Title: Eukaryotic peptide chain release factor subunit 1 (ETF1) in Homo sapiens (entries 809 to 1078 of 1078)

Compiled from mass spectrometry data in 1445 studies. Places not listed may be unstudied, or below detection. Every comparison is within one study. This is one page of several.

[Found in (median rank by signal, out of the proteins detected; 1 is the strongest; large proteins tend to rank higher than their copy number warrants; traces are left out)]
* temporal lobe  #2100 of 3800 (1 study)
* B cells  #2400 of 4900 (2 studies, 810 to 4000)
* middle temporal gyrus  #2000 of 3200 (1 study)
* parietal cortex  #2100 of 3700 (1 study)
* sensorimotor cortex  #2000 of 3200 (1 study)
* perirhinal cortex  #2500 of 4900 (1 study)
* CA1 region of hippocampus  #2600 of 5300 (1 study)
* cerebellum  #2300 of 3800 (3 studies, 2200 to 2400)
* kidney cortex  #2600 of 4600 (2 studies, 1900 to 3300)
* CHME3 cells  #2500 of 3800 (1 study)
* entorhinal cortex  #2900 of 4800 (1 study)

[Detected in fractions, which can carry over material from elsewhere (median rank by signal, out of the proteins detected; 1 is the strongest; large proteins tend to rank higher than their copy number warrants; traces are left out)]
* HEK293F cells, cytoplasm  #220 of 5700 (1 study)
* fibroblasts, cytosol  #290 of 6100 (1 study)
* HEK293F cells, cytosol  #210 of 2900 (1 study)
* fibroblasts, cytosol (Homo sapiens with Murine respirovirus)  #300 of 5900 (1 study)
* fibroblasts, organelles  #330 of 6700 (1 study)
* fibroblasts, organelles (Homo sapiens with Murine respirovirus)  #330 of 6700 (1 study)
* BEAS-2B cells, nucleus  #250 of 3600 (1 study)
* Huh7 cells, culture medium  #160 of 1400 (1 study)
* MIA PaCa-2 cells, soluble fraction  #200 of 2000 (1 study)
* PANC-1 cells, culture medium  #260 of 2800 (1 study)
* HEK293F cells, sucrose cushion pellet  #220 of 2000 (1 study)
* foreskin fibroblasts, cytoplasm  #390 of 5900 (1 study)
* NCI-H358 cells in decellularized lung scaffold, extracellular matrix extract (Homo sapiens with Rattus norvegicus)  #300 of 3000 (1 study)
* HCT116 cells, cytoplasm  #300 of 2700 (1 study)
* brain microvascular endothelial cells, extracellular vesicles  #320 of 2900 (1 study)
* HUVEC, culture medium  #350 of 3100 (1 study)
* A549 cells, early endosomes (Homo sapiens with Influenza A virus)  #540 of 7400 (1 study)
* LS1034 cells, culture medium  #490 of 5700 (1 study)
* WI-26 fibroblasts, culture medium  #290 of 2000 (1 study)
* BLaER1 cells, chromatin  #460 of 4800 (1 study)
* HEK293 cells, soluble fraction  #440 of 4300 (1 study)
* HEK293 cells, cytosol  #320 of 2200 (2 studies, 190 to 460)
* JEG-3 cells, extracellular vesicles (Homo sapiens with Zika virus)  #280 of 1600 (1 study)
* naive pluripotent stem cells, chromatin  #540 of 5600 (1 study)
* iPSC-derived cardiac fibroblast matrix, decellularized extracellular matrix  #540 of 5700 (1 study)
* HEK293 cells, culture medium  #360 of 2500 (1 study)
* K562 cells, lysosomal insoluble fraction  #440 of 3600 (1 study)
* LoVo cells, culture medium  #340 of 2100 (1 study)
* MDA-MB-231 cells, sheddome supernatant  #350 of 2100 (1 study)
* AMO-1 cells, cell surface  #370 of 2200 (1 study)
* MIA PaCa-2 cells, membranes  #380 of 2300 (1 study)
* K562 cells, NP-40-soluble fraction  #590 of 5400 (1 study)
* MIA PaCa-2 cells, culture medium  #410 of 2600 (2 studies, 340 to 480)
* MEG-01 cells, secretome  #400 of 2300 (1 study)
* lung cancer cell lines, culture medium  #530 of 4100 (1 study)
* Expi293F cells, extracellular vesicles  #440 of 2900 (1 study)
* Huh7 cells, cytoplasm  #640 of 5700 (1 study)
* BEAS-2B cells, cytoplasm  #520 of 3800 (1 study)
* A549 cells, late endosomes (Homo sapiens with Influenza A virus)  #730 of 7200 (1 study)
* HEK293F cells, microsomes  #510 of 3500 (1 study)
* H522 cells, culture medium  #310 of 1300 (1 study)
* pancreatic cancer cell lines, culture medium  #570 of 4100 (1 study)
* C-33 A cells, cytoplasm  #430 of 2300 (1 study)
* H1703 cells, culture medium  #300 of 1100 (1 study)
* RPE1 cells, chromatin  #620 of 4600 (1 study)
* NCCIT cells, membranes  #540 of 3400 (1 study)
* MCF-7 cells, extracellular vesicles  #450 of 2300 (2 studies, 340 to 560)
* fibroblasts, culture medium  #400 of 1700 (1 study)
* HEK293T cells, culture medium  #380 of 1600 (1 study)
* cancer-associated fibroblasts, culture medium  #620 of 4100 (1 study)
* JEG-3 cells, extracellular vesicles  #390 of 1600 (1 study)
* DOK cells, migrasomes  #470 of 2300 (1 study)
* HIPEC cells, extracellular vesicles (Homo sapiens with Human betaherpesvirus 5)  #470 of 2300 (1 study)
* SW480 cells, culture medium  #600 of 3700 (2 studies, 410 to 790)
* IMR-90 cells, soluble fraction  #840 of 7100 (1 study)
* engineered vascular tissue, ECM-enriched extract (guanidine)  #880 of 7800 (1 study)
* SW480 cells, extracellular vesicles  #450 of 2000 (1 study)
* pancreatic ductal adenocarcinoma cells, secretome  #560 of 3100 (1 study)
* HCT116 cells, culture medium  #500 of 2400 (2 studies, 490 to 510)
* MDA-MB-231 cells, cytosol  #660 of 4200 (1 study)
* MOLM-14 cells, extracellular vesicles  #540 of 2800 (1 study)
* H2228 cells, culture medium  #380 of 1300 (1 study)
* glioblastoma cells, mitochondria-associated membranes  #910 of 7500 (1 study)
* LNCaP cells, extracellular vesicles  #650 of 3800 (1 study)
* HIPEC cells, extracellular vesicles  #510 of 2200 (1 study)
* MDA-MB-231 cells, culture medium  #570 of 2700 (3 studies, 410 to 690)
* RKO cells, culture medium  #520 of 2200 (1 study)
* A549 cells, nucleus  #430 of 1500 (1 study)
* colorectal cancer cell lines, culture medium  #720 of 4100 (1 study)
* SiHa cells, cytoplasm  #530 of 2200 (1 study)
* HPDE cells, culture medium  #510 of 2000 (1 study)
* iPSC-derived astrocytes, culture medium  #650 of 3100 (1 study)
* HEK293T cells, FUS droplets  #570 of 2400 (1 study)
* HS-5 cells, culture medium  #510 of 1900 (1 study)
* COLO 205 cells, culture medium  #560 of 2200 (1 study)
* U937 cells, culture medium  #550 of 2100 (1 study)
* LoVo cells, extracellular vesicles  #540 of 2000 (1 study)
* HT-29 cells, culture medium  #570 of 2200 (1 study)
* fibroblasts, nucleus (Homo sapiens with Murine respirovirus)  #1000 of 6600 (1 study)
* T128 cells, cell surface  #660 of 2800 (1 study)
* fibroblasts, nucleus  #1000 of 6600 (1 study)
* K562 cells, lysosomes  #780 of 3700 (1 study)
* MDA-MB-231 cells, nucleus  #870 of 4600 (1 study)
* Jurkat cells, extracellular vesicles  #820 of 4100 (2 studies, 710 to 940)
* MDA-MB-468 cells, culture medium  #640 of 2400 (1 study)
* pancreatic stellate cells, culture medium  #600 of 2100 (1 study)
* SH-SY5Y cells, mitochondria  #700 of 3000 (1 study)
* ASC52telo cells, extracellular vesicles  #800 of 3700 (1 study)
* Man-13 embryonic stem cells, culture medium  #630 of 2300 (1 study)
* pancreatic cancer cell lines, cell surface  #780 of 3600 (1 study)
* engineered vascular tissue, soluble extract  #1200 of 8100 (1 study)
* rhabdomyosarcoma cells, membranes  #900 of 4500 (1 study)
* PANC-1 cells, extracellular vesicles  #680 of 2500 (1 study)
* HEK293T cells, microsomes  #1100 of 6400 (1 study)
* umbilical vein endothelial cells, mitochondria (Homo sapiens with Acinetobacter baumannii)  #680 of 2600 (1 study)
* 3D bone model, culture medium  #650 of 2300 (1 study)
* glioblastoma cells, culture medium  #650 of 2300 (1 study)
* PNT2 cells, membranes  #760 of 3000 (1 study)
* HEK293T cells, REEP5-positive ER membrane vesicles  #840 of 3700 (1 study)
* HBEC34-KT cells, culture medium  #1000 of 5000 (1 study)
* LAPC-4 cells, extracellular vesicles  #1100 of 5600 (1 study)
* HEK293 cells, mitochondria  #1100 of 5600 (2 studies, 750 to 1400)
* HCT116 cells, nucleus  #930 of 4100 (2 studies, 870 to 980)
* HEK293 cells, nucleoplasm  #940 of 4000 (1 study)
* colorectal cancer organoids, culture medium  #940 of 3700 (1 study)
* PC-3 cells, extracellular vesicles  #930 of 3600 (1 study)
* HEK293 cells, Sarkosyl-soluble fraction  #930 of 3300 (1 study)
* neuroblastoma xenograft, plasma membrane  #1100 of 4400 (1 study)
* HEK293F cells, nucleus  #1200 of 5100 (1 study)
* liver, microsomes  #1100 of 3800 (1 study)
* Huh7 cells, nucleus  #1200 of 4200 (1 study)
* NGP cells, plasma membrane  #1300 of 5500 (1 study)
* metastatic melanoma tissue, extracellular vesicles  #1400 of 6000 (1 study)
* spinal cord, synaptoneurosomes  #1300 of 5500 (1 study)
* kidney organoids, cellular fraction  #1200 of 4100 (1 study)
* IMR-90 cells, insoluble fraction  #1900 of 7300 (1 study)

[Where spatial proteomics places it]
* cytoplasm  MRC-5 cells, fibroblasts, HCT116 cells
* cytosol  HFFF2 cells, SGBS preadipocytes, iPSC-CMs

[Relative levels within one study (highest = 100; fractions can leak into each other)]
* pleura cancer cell lines 100, thyroid cancer cells 93, autonomic ganglia cancer cell lines 78, soft tissue cancer cell lines 72, down to upper aerodigestive tract cancer cell lines 39
* Mono-Mac-6 cells 100, U-937 cells 97, MM6 cells 97, SIG-M5 cells 96, down to HL-60 cells 34
* PNT2 cells membranes 100, SK-BR-3 cells membranes 58, Caco-2 cells membranes 14
* fractions of trophectoderm stem cells: whole 100, extracellular vesicles 72, nanovesicles 28
* HPAC cells 100, SW1990 cells 97, Panc 10.05 cells 89, AsPC-1 cells 72, down to MIA PaCa-2 cells 54
* GIN28 cells 100, GIN8 cells 68, astrocytes 50, GIN31 cells 38
* PANC-1 and stellate cell co-culture 100, PANC-1 cells 100
* PANC-1 and stellate cell co-culture 100, PANC-1 cells 97, pancreatic stellate cells 26
* fractions of aorta: anion exchange early peak 100, whole extract 26, anion exchange late peak 23

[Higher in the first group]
* ascending colon biopsies from pediatric patients; Crohn's disease affected area vs control: 1.6× (n=32)
* primary B cells isolated from human peripheral blood and cultured; EBV infection (2 days) vs uninfected: 1.9× (n=3)
* primary B cells isolated from human peripheral blood and cultured; EBV infection (4 days) vs uninfected: 2.3× (n=3)
* primary B cells isolated from human peripheral blood and cultured; EBV infection (7 days) vs uninfected: 2.1× (n=3)
* primary B cells isolated from human peripheral blood and cultured; EBV infection (14 days) vs uninfected: 1.9× (n=3)
* primary B cells isolated from human peripheral blood and cultured; EBV infection (28 days) vs uninfected: 1.6× (n=3)
* human Caco-2 cells; TNFa-mix vs untreated: 1.7× (n=6)
* human Calu-3 cells; SARS-CoV-2 infection (24 h) vs mock: 1.9× (n=3)
* primary chronic lymphocytic leukemia B cells from peripheral blood of patients, cultured ex vivo; 48 h after BCR stimulation vs before stimulation: 1.6× (n=6)
* primary chronic lymphocytic leukemia B cells from peripheral blood of patients, cultured ex vivo; 96 h after BCR stimulation vs before stimulation: 1.8× (n=6)
* human HEK293T cells; MG132 vs DMSO in cysteine-free medium: 2.1× (n=4)
* immature hepatocytes (day 16 of differentiation) derived from human embryonic stem cells; HNF4A DNA-binding domain deletion vs wild type, at day 16: 1.5× (n=4)
* human Huh7 hepatoma cells; SARS-CoV infection (48 h) vs mock: 1.3× (n=3)
* human Huh7.5 hepatoma cells transduced with lentivirus; dengue virus 2 infection vs mock, in empty-vector control cells: 1.6× (n=5)
* H9 human embryonic stem cells differentiating into induced neurons by NGN2 induction; day 1 vs day 0 of neuronal differentiation: 1.4× (n=2)
* infrarenal abdominal aorta tissue from human adults; aneurysm tissue without thrombus vs control aorta: 2.5× (n=5)
* human K029A melanoma cells; chronic BRAF-inhibitor resistant vs parental, both DMSO-treated: 1.5× (n=3)
* liver tissue from patients with hepatocellular carcinoma; hepatocellular carcinoma tumor vs adjacent non-tumor tissue: 1.6× (n=124)
* airway cells laser-microdissected from human lung tissue sections; fibrotic honeycomb airways vs non-fibrotic control airways: 1.6× (n=6)
* laser-microdissected cells from FFPE lymph node tissue of a patient with composite lymphoma; classical Hodgkin lymphoma cells vs small lymphocytic lymphoma cells: 2.3× (n=4, technical repeats)
* monocyte-derived myeloid cells from healthy human blood donors vs monocytes from healthy human blood donors; M1 macrophages vs monocytes: 1.9× (n=3)
* monocyte-derived myeloid cells from healthy human blood donors vs monocytes from healthy human blood donors; M2 macrophages vs monocytes: 2× (n=3)
* IL-2 expanded human MAIT cells isolated from blood and cultured; stimulation (anti-CD3/CD28, IL-12, IL-18, 18 h) vs IL-2 only: 1.5× (n=4)
* human MDA-MB-435 cells; CPYPP (10 µM, 24 h) vs untreated: 1.7× (n=2)
* human induced pluripotent stem cell-derived retinal pigment epithelium monolayers; 12 h after enzymatic dissociation vs undissociated monolayer: 1.6× (n=3)
* human induced pluripotent stem cell-derived retinal pigment epithelium monolayers; 48 h after enzymatic dissociation vs undissociated monolayer: 1.6× (n=3)
* full-thickness skin biopsies from leg wounds of healthy older adults; 2 days after wounding vs 1 day after wounding: 1.4× (n=14)
* full-thickness skin biopsies from leg wounds of healthy older adults; 7 days after wounding vs 1 day after wounding: 1.6× (n=14)
* in vitro stimulated primary human T cells; chronic vs acute stimulation at day 6: 1.5× (n=3)
* human WERI-RB1 retinoblastoma cells; etoposide-resistant WERI-ETOR vs parental WERI-RB1: 1.9× (n=5)

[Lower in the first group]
* human 22Rv1 prostate cancer cells vs human RWPE-1 benign prostate epithelial cells; 22Rv1 prostate cancer cells vs benign RWPE-1 cells, both in MEM: 1.8× (n=3)
* albumin-depleted amniotic fluid from pregnant women; about 31-33 weeks vs about 26 weeks of gestation: 1.3× (n=7)
* extracellular vesicles isolated from human amniotic fluid; term vs second trimester gestation: 1.8× (n=6)
* chronically stimulated human primary CD8+ T cells expanded in culture; TWS119 (7 µmol/L) vs DMSO: 1.9× (n=3)
* 10-week cortical organoids differentiated from human induced pluripotent stem cells vs human induced pluripotent stem cells (UCLiOO017-A-1 line); cortical organoids (IDMA medium) vs undifferentiated iPSCs: 2.9× (n=3)
* 10-week cortical organoids differentiated from human induced pluripotent stem cells vs human induced pluripotent stem cells (UCLiOO017-A-1 line); cortical organoids (BrainPhys medium) vs undifferentiated iPSCs: 2.3× (n=3)
* secreted proteins in conditioned medium of cultured human cells; STM METTL3 inhibitor vs DMSO: 1.4× (n=4)
* human neocortex-derived neuroepithelial stem cell cultures; 120 days of differentiation vs undifferentiated stem cells: 1.7× (n=2)
* conditioned medium of human DiFi colorectal cancer cells; 3D bioreactor vs 2D plate culture, supermeres: 7.5× (n=3)
* embryoid bodies differentiated from human hi12 iPSCs vs human hi12 induced pluripotent stem cells; embryoid bodies vs iPSCs: 1.4× (n=3)
* embryoid bodies differentiated from human H9 embryonic stem cells vs human H9 embryonic stem cells; embryoid body differentiation vs undifferentiated stem cells: 1.4× (n=3)
* human HEK293 cells; MRPS27 knockout vs wild type: 1.8× (n=4)
* human HEK293 cells; BI03058451 (1 µM, 24 h) vs DMSO: 2.9× (n=3)
* human HEK293 cells; CC-885 (1 µM, 24 h) vs DMSO: 3.1× (n=3)
* human HEK293T cells; OX40L overexpression vs wild type: 1.7× (n=4)
* human HEK293T cells; chronic heat stress 39 °C for 4 days vs 37 °C, wild type: 1.6× (n=3)
* human HEK293T cells; cPDS vs untreated: 1.6× (n=5)
* human induced pluripotent stem cells undergoing hepatogenic differentiation; day 12 of hepatogenic differentiation vs day 0 undifferentiated: 2.1× (n=4)
* human induced pluripotent stem cells undergoing hepatogenic differentiation; day 12 of HC3X differentiation vs day 0 undifferentiated: 2.3× (n=4)
* human induced pluripotent stem cells undergoing hepatogenic differentiation; day 20 of HC3X differentiation vs day 0 undifferentiated: 1.7× (n=4)
* human Huh7 hepatoma cells; MERS-CoV infection (24 h) vs mock: 1.4× (n=3)
* human imBMEP-A immortalized bone marrow erythroid progenitor cells; day 7 vs day 0 of differentiation: 1.9× (n=8)
* induced hepatocytes differentiated from human iPSCs in culture vs human induced pluripotent stem cells; induced hepatocytes vs iPSCs, both control: 2× (n=5)
* human hiPSC-derived Ngn2-induced neurons vs human hiPSCs; Ngn2-induced neurons (18 days) vs hiPSCs: 2.1× (n=2)
* human iPSC-derived NGN2-induced glutamatergic neurons; differentiation time point 10 vs time point 1: 2.4× (n=2)
* H9 human embryonic stem cells differentiating into induced neurons by NGN2 induction; day 8 vs day 0 of neuronal differentiation: 2× (n=2)
* H9 human embryonic stem cells differentiating into induced neurons by NGN2 induction; day 10 vs day 0 of neuronal differentiation: 2.2× (n=2)
* H9 human embryonic stem cells differentiating into induced neurons by NGN2 induction; day 12 vs day 0 of neuronal differentiation: 1.4× (n=2)
* human iPSC-derived NGN2-induced glial-free excitatory neurons (igNeurons) differentiated from iPSCs; 9 days of differentiation vs undifferentiated iPSCs: 2.1× (n=3)
* human iPSC-derived NGN2-induced glial-free excitatory neurons (igNeurons) differentiated from iPSCs; day 40 neurons vs undifferentiated iPSCs: 2.9× (n=3)
* human iPSC-derived cells carrying doxycycline-inducible NGN2, cultured feeder-free; day 7 of neuronal induction vs undifferentiated iPSCs: 1.6× (n=3)
* human iPSC-derived cells carrying doxycycline-inducible NGN2, cultured feeder-free; day 14 of neuronal induction vs undifferentiated iPSCs: 2.2× (n=3)
* human iPSC-derived cardiomyocytes; day 60 vs day 5 of maturation, wild type: 1.7× (n=3)
* human KOLF2.1J iPSCs differentiated into neurons in culture; day 7 of neuronal differentiation vs undifferentiated iPSCs: 1.8× (n=5)
* human KOLF2.1J iPSCs differentiated into neurons in culture; day 10 of neuronal differentiation vs undifferentiated iPSCs: 1.8× (n=5)
* human KOLF2.1J iPSCs differentiated into neurons in culture; day 14 of neuronal differentiation vs undifferentiated iPSCs: 1.9× (n=5)
* human KOLF2.1J iPSCs differentiated into neurons in culture; day 21 of neuronal differentiation vs undifferentiated iPSCs: 2.3× (n=5)
* human KOLF2.1J iPSCs differentiated into neurons in culture; day 28 of neuronal differentiation vs undifferentiated iPSCs: 2.4× (n=5)
* human NGN3-inducible iPSC-derived neurons (NGN3m line) differentiated in culture; day 5 vs day 0 of doxycycline-induced NGN3 differentiation: 1.9× (n=3)
* human Ff-I01 iPSCs differentiated into hepatocyte-like cells in 2D culture; day 7 of differentiation vs day 0 iPSCs: 3.1× (n=3)
* human Ff-I01 iPSCs differentiated into hepatocyte-like cells in 2D culture; day 9 of differentiation vs day 0 iPSCs: 2.6× (n=3)
* human Ff-I01 iPSCs differentiated into hepatocyte-like cells in 2D culture; day 11 of differentiation vs day 0 iPSCs: 2.8× (n=3)
* human Ff-I01 iPSCs differentiated into hepatocyte-like cells in 2D culture; day 13 of differentiation vs day 0 iPSCs: 3.5× (n=3); this study has 2 more such comparisons
* human jejunal enteroids derived from adult stem cells; apical-out suspension culture vs Matrigel culture, both in differentiation medium for 6 days: 1.6× (n=4)
* human K562 cells with SNORD127 gene inactivated; PMA vs untreated, in SNORD127-inactivated cells: 1.5× (n=3)
* human LUHMES cells differentiated towards neurons in culture; day 15 of differentiation vs day 0, wild type: 2× (n=3)
* human MDA-MB-231 breast cancer cells; palbociclib (7 days) vs DMSO, in serum-containing medium: 1.4× (n=2)
* human iPSC-derived patterned motor neurons; differentiation time point 10 vs time point 1: 2.5× (n=2)
* 3D neural stem cell spheroids derived from human SBAD2 iPSCs by neural induction vs human SBAD2 induced pluripotent stem cells; day 21 neural stem cells vs day 0 iPSCs: 2.4× (n=5)
* conditioned medium of human pancreatic stellate cells; crenolanib vs PDGFB: 2× (n=3)
* human PaTu-8902 pancreatic cancer cells; 5 uM brequinar (24 h) vs DMSO: 1.6× (n=3)
* human PaTu-8902 pancreatic cancer cells; 500 nM brequinar (7 days) vs DMSO: 2× (n=3)
* human PaTu-8902 pancreatic cancer cells; 5 uM brequinar (7 days) vs DMSO: 2.1× (n=3)
* human PC3 prostate cancer cells vs human RWPE-1 benign prostate epithelial cells; PC3 prostate cancer cells vs benign RWPE-1 cells, both in MEM: 1.6× (n=3)
* human ReNcell neural stem cells differentiated into neurons; day 3 vs day 0 of neuronal induction, 2D culture: 1.4× (n=2)
* human ReNcell neural stem cells differentiated into neurons; day 8 vs day 0 of neuronal induction, 2D culture: 1.6× (n=2)
* human ReNcell neural stem cells differentiated into neurons; day 18 vs day 0 of neuronal induction, 2D culture: 1.4× (n=2)
* human ReNcell neural stem cells differentiated into neurons; day 8 vs day 0 of neuronal induction, 3D culture: 1.5× (n=2)
* human ReNcell neural stem cells differentiated into neurons; day 18 vs day 0 of neuronal induction, 3D culture: 1.7× (n=2)
* human SH-SY5Y neuroblastoma cells; differentiated vs undifferentiated, wild type: 1.7× (n=3)
* human pluripotent stem cells differentiating into cerebral organoids; 8 days vs 0 min of differentiation: 1.3× (n=4)
* human SW620 colorectal cancer cells; oxaliplatin vs untreated, both with scramble siRNA: 7.3× (n=3)
* human SW620 colorectal cancer cells; oxaliplatin vs untreated, both with OGT knockdown: 4.5× (n=3)
* formalin-fixed paraffin-embedded testis biopsies from men with azoospermia; Sertoli cell only syndrome vs obstructive azoospermia with normal spermatogenesis: 1.8× (n=9)

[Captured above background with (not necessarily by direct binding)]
* affinity purifications from human cells expressing SARS-CoV-2 Nsp1; Nsp1 pull-down vs control pull-down: 430× (n=3)
* His-tag pull-downs from cultured human cells; His-VAPA pull-down vs His-GFP alone: 22× (n=4)
* streptavidin BioID pull-downs from human HEK293 T-REx Flp-In cells; BirA*-METTL16 (N-terminal) pull-down vs NLS-BirA*: 3.7× (n=3)
* chromatin immunoprecipitates from doxycycline-induced human H9-TCF7L1 embryonic stem cells; anti-FLAG (FLAG-TCF7L1) pull-down vs IgG control: quantified only in FLAG-TCF7L1 (n=3)
* immunoprecipitates from DSP-crosslinked human HCT116 cells; anti-Protrudin immunoprecipitation vs no-antibody control: 4.4× (n=3)
* anti-FLAG pull-downs from human HEK293T cells; FLAG-GABARAPL1 Y49A/L50A mutant pull-down vs control: 4.7× (n=2)
* anti-FLAG pull-downs from human HEK293T cells co-expressing the ISG15 conjugation enzymes E1, E2 and E3; FLAG-GAPDH pull-down vs FLAG-GFP alone, both with conjugation-defective ISG15-AA: 3.4× (n=3)
* anti-GFP pull-downs from human HEK293T cells transfected with GFP constructs; BBS6-GFP pull-down vs GFP alone: quantified only in BBS6 bait (n=4)
* streptavidin pull-downs of biotinylated proteins from human HMC-1.2 mast cell leukemia cells expressing IRE1α-TurboID vs streptavidin pull-downs of biotinylated proteins from human HMC-1.2 mast cell leukemia cells expressing V5-TurboID; IRE1α-TurboID vs V5-TurboID control, both with tunicamycin: quantified only in IRE1a TM (n=3)
* StcE E447D mucin pull-downs from human K562 leukemia cell lysate vs human K562 leukemia cell lysate; StcE E447D pull-down vs unenriched lysate: 7.9× (n=3)
* anti-GFP pull-downs from human MCF-7 cells expressing doxycycline-induced GFP-tagged proteins; GFP-LC3B pull-down vs GFP-3xFLAG alone: quantified only in LC3B (n=4)
* streptavidin pull-downs of biotinylated proteins from human MRC-5/hTERT lung fibroblasts expressing TurboID fusions; IFNAR2-TurboID vs Lyn11-GFP-TurboID, no IFN-α2: quantified only in IFNAR2 0 min (n=3)
* streptavidin pull-downs of biotinylated proteins from human MRC-5/hTERT lung fibroblasts expressing TurboID fusions; STAT1-TurboID vs TurboID-GFP, no IFN-α2: 2.1× (n=3)
* streptavidin pull-downs of biotinylated proteins from human MRC-5/hTERT lung fibroblasts expressing TurboID fusions; STAT1-TurboID vs TurboID-GFP, both with IFN-α2 for 120 min: 2.4× (n=3)

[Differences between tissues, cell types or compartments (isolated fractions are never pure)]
* guanidine-HCl extracts of thoracic aortic aneurysm tissue from patients; anion exchange early peak vs protein extract: 3.8× higher (n=3)
* guanidine-HCl extracts of thoracic aortic aneurysm tissue from patients; anion exchange late peak vs early peak: 4.1× lower (n=3)
* guanidine-HCl extracts of thoracic aortic aneurysm tissue from patients; heparin cation exchange peak vs protein extract: 3.5× lower (n=4)
* Homo sapiens cardiac progenitor cells extracellular vesicles; P1 subpopulation vs unfractionated bulk sEVs: 1.6× lower (n=4)
* cortical brain tissue of healthy adult humans; isolated cerebral vessels vs bulk cortical tissue: 2.3× lower (n=4)
* Homo sapiens cultured cells; nucleus vs cytoplasm in mock-infected cells: 1.5× lower (n=4)
* conditioned medium of human DiFi colorectal cancer cells; supermeres vs extracellular vesicle pellet, 2D culture: 3.4× higher (n=3)
* laser-capture microdissected formalin-fixed lung tissue from humans; epithelium overlying fibroblastic foci vs IPF alveoli: 2.2× higher (n=11)
* laser-capture microdissected formalin-fixed lung tissue from humans; fibroblastic foci vs IPF alveoli: 2.2× higher (n=12)
* Homo sapiens foreskin fibroblasts; nuclear vs cytoplasmic fraction, mock-infected: 6.7× lower (n=3)
* Homo sapiens; tumor cell regions vs cancer-associated fibroblast regions: 1.5× higher (n=3)
* Homo sapiens plasma membrane; HBMEC/ciB vs hCMEC/D3 plasma membrane: 1.6× higher (n=3)
* Homo sapiens; HCT116 vs HCT15 cells, both with BSA vehicle: 1.6× higher (n=6)
* Homo sapiens HEK293F cells; nuclear fraction vs cytoplasmic fraction: 5.7× lower (n=4)
* human HEK293T cells expressing cleavable epitope-tagged REEP5; microsomes vs cell lysate: 1.3× lower (n=3)
* human HEK293T cells expressing cleavable epitope-tagged SEC61b; microsomes vs cell lysate: 1.4× lower (n=3)
* Homo sapiens; hepatic stellate cells vs hepatocytes: 1.9× higher (n=3)
* Homo sapiens; liver sinusoidal endothelial cells vs hepatocytes: 2.6× higher (n=3)
* Homo sapiens; monocytes vs CD8+ T cells: 1.6× higher (n=4)
* Homo sapiens; PC3 vs 22RV1 cells, both vehicle controls in full medium: 2.2× higher (n=2)
* Homo sapiens; RKO cells vs iPSCs: 1.5× higher (n=3)
* Homo sapiens trophectoderm stem cells; extruded nanovesicles vs whole cell lysate: 4.3× lower (n=5)

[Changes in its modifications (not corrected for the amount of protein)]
* K342 acetylation (P62495): human HAP1 cells; HDAC3 knockout with catalytically inactive HDAC3 vs wild type: 1.5× lower (n=3)
* S70 phosphorylation (P62495): human BL-2 Burkitt lymphoma cells; 30 min anti-IgM stimulation vs unstimulated, both with DMSO solvent: 1.7× higher (n=2)